# Apis mellifera 550671, CLIP domain-containing serine protease

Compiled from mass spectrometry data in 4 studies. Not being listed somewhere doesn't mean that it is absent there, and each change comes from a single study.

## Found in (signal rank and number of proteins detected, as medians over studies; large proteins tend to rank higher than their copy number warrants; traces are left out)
- venom: rank 36 of 260 (2 studies, 33 to 38)
- whole body: rank 910 of 1700 (1 study)
- sperm: rank 2100 of 3400 (1 study)